Title: Proteome of MACS-purified neurons from non-diabetic mouse retina (rows 1–253 of 3555)

The neural retina of the mouse is made up mostly of rod photoreceptors, along with cones, bipolar, amacrine, horizontal and ganglion cells. In this sample, neurons were separated from glial, microglial and vascular cells of 6-month-old non-diabetic control mice by magnetic-activated cell sorting and analysed by label-free mass spectrometry. They act as the neuronal reference in a study of Müller glia in db/db diabetic mice.

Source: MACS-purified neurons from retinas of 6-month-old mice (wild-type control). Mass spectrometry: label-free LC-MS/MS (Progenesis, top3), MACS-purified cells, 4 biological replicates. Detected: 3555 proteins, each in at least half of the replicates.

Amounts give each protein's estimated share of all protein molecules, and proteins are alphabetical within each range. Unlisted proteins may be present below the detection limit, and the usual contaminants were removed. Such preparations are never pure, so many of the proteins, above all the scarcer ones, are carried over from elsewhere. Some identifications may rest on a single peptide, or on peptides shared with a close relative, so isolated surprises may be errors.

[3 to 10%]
- ENO1B
- GNAT1
- PKM
- RHO
- RTN3
- SAG

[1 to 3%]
- ATP1A3
- HIST1H2BC
- HIST1H4J
- LDHA
- MDH2
- PGK1

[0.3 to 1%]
- ACO2
- ACTG1
- Aldoa (ALDOA)
- ATP1B1
- ATP1B2
- ATP5A1
- ATP5B
- CAR2
- CKB
- CS
- DDX3X
- ENO2
- Gapdh (GAPDH)
- GLUL
- GNB1
- GOT2
- GPI1
- H3F3B
- HIST1H1E
- HSP90AA1
- HSPA8
- MDH1
- PDE6A
- PDE6B
- PGAM1
- PRPH2
- ROM1
- SLC25A3
- SLC25A4
- SLC25A5
- SYP
- UBB
- VDAC1
- VDAC2
- Ywhae (YWHAE)
- Ywhaz (YWHAZ)

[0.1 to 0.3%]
- 2210010C04RIK
- ABAT
- AHCY
- Aldoc (ALDOC)
- ATP1A1
- ATP2B1
- ATP5C1
- ATP5F1
- ATP5L
- ATP6V0D1
- ATP6V1B2
- CALM1
- CALR
- CISD1
- CKMT1
- CLTC
- COX4I1
- CYC1
- DDX39B
- DLAT
- DLST
- Dnajc5 (DNAJC5)
- Dpysl2 (DPYSL2)
- Dpysl3 (DPYSL3)
- EPB4.1L2
- GDI1
- GLUD1
- GM3839
- GNAO1
- GOT1
- GRK1
- GSTP1
- HIST1H1C
- HIST1H1D
- HIST2H2AA1
- HK1
- HSP90AB1
- HSP90B1
- LDHB
- Mgarp (MGARP)
- MT-CO2
- Ndufa4 (NDUFA4)
- NSF
- PDC
- PFKL
- PPA1
- PRDX2
- RAB3A
- RAN
- Rassf10 (RASSF10)
- Rcvrn (RCVRN)
- RLBP1
- RS1
- SLC24A1
- SLC25A12
- SLC2A1
- SLC35C2
- STX1B
- Stxbp1 (STXBP1)
- SV2A
- SV2B
- SYT1
- Taldo1 (TALDO1)
- TKT
- TPI1
- TUBB5
- UBA1
- Uqcrc1 (UQCRC1)
- Uqcrc2 (UQCRC2)
- USMG5
- VAMP2
- VCP
- VDAC3
- Ywhab (YWHAB)
- Ywhag (YWHAG)
- Ywhaq (YWHAQ)

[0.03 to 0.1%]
- ABCA4
- ACLY
- ACOT7
- ADH5
- Agpat3 (AGPAT3)
- Agtpbp1 (AGTPBP1)
- ALDH5A1
- ANP32A
- AP1B1
- AP2A2
- ARF3
- ATP5J2
- ATP5O
- ATP6V0A1
- ATP6V1A
- ATP6V1C1
- ATP6V1D
- ATP6V1H
- BASP1
- BSG
- BTBD7
- CADM1
- CADM2
- CAND1
- CANX
- CDC42
- CNGA1
- COTL1
- COX6C
- CTSD
- CYB5B
- CYHR1
- DDX5
- DLD
- DNM1
- DYNC1H1
- Dynll2 (DYNLL2)
- EEF1A1
- EEF2
- EPB4.1
- FAIM
- Protein FAM162B-like (fam162a) from Cyprinus carpio
- Peroxiredoxin-like 2A (Fam213a) from Castor canadensis
- GDI2
- GLO1
- GLRX3
- GLS
- GNB3
- GNGT1
- GPM6A
- GUCY2E
- H2AFY
- HBB-BS
- Hibadh (HIBADH)
- HIST1H3F
- HIST3H2BA
- HK2
- Hnrnpr (HNRNPR)
- Hnrnpu (HNRNPU)
- HPRT
- HSPA1A
- HSPA4
- HSPA4L
- HSPA5
- HSPD1
- IDH1
- IDH3A
- IDH3B
- ILF2
- ILF3
- IMPA1
- MAP1B
- ME1
- MT-ATP8
- NAPB
- Ndufa9 (NDUFA9)
- Ndufc2 (NDUFC2)
- Ndufs1 (NDUFS1)
- Ndufs2 (NDUFS2)
- Ndufs3 (NDUFS3)
- Ndufv1 (NDUFV1)
- NES
- Npepps (NPEPPS)
- NPTN
- OGDH
- Ogdhl (OGDHL)
- P4HB
- Pcdhb1 (PCDHB1)
- PDCD6IP
- PDHB
- PGD
- PGM2
- PHB2
- PRDX1
- PRDX3
- Prkar2a (PRKAR2A)
- PSMD2
- PYGM
- RAB1
- RAB11B
- RAB14
- RAB2A
- RBBP4
- RDH12
- REEP6
- RGS9
- RTTN
- RYR3
- Scamp5 (SCAMP5)
- SDHA
- SEPT7
- SH3BP1
- SLC16A1
- SLC22A1
- SLC25A11
- SLC25A22
- SLC6A11
- SNAP91
- SOD2
- Sptan1 (SPTAN1)
- Sptbn1 (SPTBN1)
- STX3
- Sucla2 (SUCLA2)
- Synpr (SYNPR)
- TMX1
- Tnfrsf1a (TNFRSF1A)
- TSN
- Uqcrfs1 (UQCRFS1)
- Ywhah (YWHAH)

Proteins of rod phototransduction and outer-segment structure lead the list: rod arrestin (SAG), rhodopsin, transducin subunits GNAT1 and GNB1, peripherin-2, ROM1, and the PDE6 alpha and beta subunits. This fits the predominance of rods among retinal neurons. Glutamine synthetase is also detected at a modest level, likely reflecting some carryover of Müller glia.